## Malt1, Mucosa-associated lymphoid tissue lymphoma translocation protein 1 homolog in Mus musculus

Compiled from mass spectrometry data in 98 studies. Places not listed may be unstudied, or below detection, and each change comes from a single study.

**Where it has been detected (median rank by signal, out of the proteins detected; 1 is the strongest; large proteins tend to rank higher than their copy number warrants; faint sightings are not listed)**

lymph node T cells [rank 980 of 7000 (1 study)]
Th17 cells [rank 1100 of 4600 (2 studies, 920 to 1300)]
naive CD4+ T cells [rank 1200 of 4500 (1 study)]
mast cells [rank 1500 of 6600 (1 study)]
cytotoxic T cells [rank 1700 of 6600 (5 studies, 1600 to 2800)]
natural killer cells [rank 1500 of 4600 (2 studies, 1500 to 1600)]
B cells [rank 1800 of 6000 (3 studies, 1500 to 2200)]
spleen B cells [rank 1800 of 5900 (2 studies, 1600 to 2000)]
activated CD4+ T cells [rank 1600 of 4600 (2 studies, 1500 to 1800)]
activated splenocytes [rank 1700 of 5000 (1 study)]
activated B cells [rank 2200 of 7800 (2 studies, 1600 to 2700)]
Th2 cells [rank 2100 of 7200 (2 studies, 1600 to 2500)]
RAW264.7 cells [rank 1900 of 5700 (2 studies, 620 to 3200)]
spinal cord macrophages [rank 2400 of 8400 (1 study)]
CD8+ T cells [rank 2100 of 6700 (12 studies, middle half 1900 to 2800)]
CD4+ T cells [rank 2200 of 7100 (7 studies, 1600 to 2800)]
activated T cells [rank 1300 of 2300 (1 study)]
marginal zone B cells [rank 1900 of 4900 (1 study)]
splenic marginal zone B cells [rank 1900 of 4900 (1 study)]
T cells [rank 2100 of 5700 (2 studies, 1600 to 2600)]
T-cell blasts [rank 2000 of 4100 (1 study)]
naive CD8+ T cells [rank 2100 of 4700 (2 studies, 2000 to 2300)]
bone marrow-derived dendritic cells [rank 1900 of 3200 (1 study)]
spleen [rank 3100 of 8100 (7 studies, 1600 to 4600)]
bone marrow-derived macrophages [rank 2800 of 6300 (6 studies, 1500 to 4200)]
testis [rank 3700 of 9600 (2 studies, 2700 to 4700)]
ML-1 cells [rank 3300 of 7000 (1 study)]
lung neutrophils [rank 2600 of 4200 (1 study)]
kidney glomerulus [rank 3800 of 8800 (1 study)]
pelvis [rank 3200 of 6100 (1 study)]
IMG microglial cells [rank 3600 of 7700 (2 studies, 2600 to 4500)]
bone marrow neutrophils [rank 2700 of 4200 (1 study)]
alveolar macrophages [rank 2700 of 4000 (1 study)]
colon [rank 4000 of 8800 (1 study)]
peritoneal exudate cells [rank 3000 of 4700 (1 study)]
immortalized bone marrow-derived macrophages [rank 3200 of 5400 (2 studies, 2800 to 3600)]
Hepa 1-6 cells [rank 3400 of 6100 (2 studies, 2900 to 3900)]
glomeruli [rank 4400 of 9700 (1 study)]
microglia [rank 3700 of 6600 (2 studies, 2800 to 4600)]
forearm bone [rank 3800 of 6400 (1 study)]
femur [rank 3800 of 6200 (1 study)]
blood progenitor cells [rank 4600 of 8300 (1 study)]
visceral adipose tissue [rank 4800 of 8700 (1 study)]
thymus [rank 4600 of 8000 (1 study)]
lung [rank 5100 of 9100 (3 studies, 1600 to 6100)]
colon epithelial cells [rank 4900 of 7700 (1 study)]
subcutaneous adipose tissue [rank 5400 of 8700 (1 study)]
ovary [rank 5200 of 7900 (1 study)]
BV-2 cells [rank 5300 of 8100 (1 study)]

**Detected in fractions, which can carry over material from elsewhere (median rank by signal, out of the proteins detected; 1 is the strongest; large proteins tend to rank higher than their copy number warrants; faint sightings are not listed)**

bone marrow, membranes [rank 2200 of 8500 (1 study)]
bone marrow, cytoplasm [rank 2100 of 7300 (1 study)]

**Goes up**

TLR9 ligand added vs none, in wild-type B cells stimulated with anti-IgM and anti-CD40, in splenic CD23+ B cells from mice, purified and stimulated in vitro: 1.3x (n=4)
TLR9 ligand added vs none, in Rock1 knockout B cells stimulated with anti-IgM and anti-CD40, in splenic CD23+ B cells from mice, purified and stimulated in vitro: 1.3x (n=4)
Compound 27 Elovl1 inhibitor (5 days) vs vehicle, in cytoplasmic fraction of bone marrow cells from INR leukemic mice co-cultured with bone marrow endothelial cells: 1.9x (n=3)
LPS (10 ng/ml, 24 h) vs untreated, in bone marrow-derived macrophages differentiated in vitro with M-CSF from C57BL/6J mice: 3x (n=4)
PGN4.9 nanoadjuvant vs no nanoadjuvant, in IL-4-polarised macrophages, in bone marrow-derived macrophages from C57BL/6 mice differentiated in culture with M-CSF: 6.3x (n=3)
DSS colitis day 80 vs healthy, in decellularized extracellular matrix of colon from mice: 1.9x (n=5)
LPS (24 h) vs untreated, in wild type cells, in immortalized adult-derived mouse microglial (IMG) cells: 2.5x (n=3)
LPS (24 h) vs untreated, in Kdm5b knockout cells, in immortalized adult-derived mouse microglial (IMG) cells: 1.9x (n=3)
bleomycin-induced fibrosis at day 28 vs healthy day 0, in lung tissue of mice: 2.3x (n=4)
LPS (100 ng/ml, 24 h) vs untrained, in macrophages differentiated in culture from mouse Hoxb8 progenitors with M-CSF: 2.3x (n=4)
poly(I:C) (10 µg/ml, 24 h) vs untrained, in macrophages differentiated in culture from mouse Hoxb8 progenitors with M-CSF: 1.8x (n=4)
24 h activation with anti-CD3/CD28 vs resting, young mice, in naive CD4+ T cells purified from spleens of mice: quantified only in young activated (n=3)
postnatal day 5 vs day 2, in oocytes isolated from mouse ovaries: 1.6x (n=6)
RANKL vs no RANKL, both with M-CSF and arginine, in preosteoclasts derived from mouse bone marrow cells cultured with M-CSF: 2.6x (n=4)
IFN-γ and LPS (24 h) vs untreated, in mouse RAW264.7 macrophage cell line: 3.3x (n=3, technical repeats)
4 weeks vs 1 week of age, in spleen of C57BL/6J mice: 1.9x (n=10)

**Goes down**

LPS + IL-4 stimulation vs naive, in primary B cells from mouse lymph nodes, activated in culture: 1.7x (n=3)
activated vs naive, in primary B cells from mouse lymph nodes: 2.4x (n=3)
anti-CD40 (40 h) vs naive, in B cells purified from lymph nodes of adult C57BL/6 mice: 1.7x (n=3)
anti-IgM (40 h) vs naive, in B cells purified from lymph nodes of adult C57BL/6 mice: 2.5x (n=3)
anti-IgM + anti-CD40 (40 h) vs naive, in B cells purified from lymph nodes of adult C57BL/6 mice: 2x (n=3)
anti-IgM + IL-4 (40 h) vs naive, in B cells purified from lymph nodes of adult C57BL/6 mice: 1.6x (n=3)
FOXK1 overexpression vs empty vector, both activated with CD3/CD28 for 24 h, in primary CD4+ T cells from mice transduced with a Foxk1 vector vs primary CD4+ T cells from mice transduced with an empty vector: 1.7x (n=4)
FOXK1 overexpression vs empty vector, both activated with CD3/CD28 for 48 h, in primary CD4+ T cells from mice transduced with a Foxk1 vector vs primary CD4+ T cells from mice transduced with an empty vector: 1.7x (n=4)
PD184352 (2 uM) vs no inhibitor, both GP33-stimulated for 24 h, in CD8 T cells sorted from lymph nodes of P14 TCR-transgenic mice after in vitro peptide stimulation: 2.3x (n=3)
wild-type C. rodentium-attached cells (6 dpi) vs uninfected, in EpCAM+ colonic epithelial cells sorted from distal colon of C57BL/6 mice: 1.4x (n=3)
CRM12 C. rodentium-attached cells (6 dpi) vs uninfected, in EpCAM+ colonic epithelial cells sorted from distal colon of C57BL/6 mice: 1.6x (n=3)
C. rodentium-attached vs non-attached cells, CRM12 infection at 6 dpi, in EpCAM+ colonic epithelial cells sorted from distal colon of C57BL/6 mice: 1.5x (n=3)
6-AN/Cys@ZIF-8 (24 h) vs untreated, in mouse Hepa1-6 hepatoma cells: 2x (n=4)
extracellular lipid IVa vs extracellular Kdo2-lipid A (1 ng/mL, 24 h), in immortalized bone-marrow-derived macrophages from mice: 2.4x (n=3)
anti-THSD7A IgG vs control IgG, in wild-type mice, in isolated glomeruli of mice: 1.6x (n=7)
postnatal day 10 vs day 5, in oocytes isolated from mouse ovaries: 1.5x (n=6)
zygotene vs leptotene spermatocytes, in sorted male germ cells from mouse testis: 2.8x (n=3)
hypoxia vs normoxia, wild type, in murine T cells: 1.5x (n=4)
Stat3 S727 mutant vs wild type, in in vitro differentiated Th17 T cells from mouse: 1.7x (n=4)

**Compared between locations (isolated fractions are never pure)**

pDC vs cDC1, in Mus musculus: 2.3x higher (n=4)
exosomes vs parental cell lysate, in Mus musculus T-cell blasts: 6.2x lower (n=3)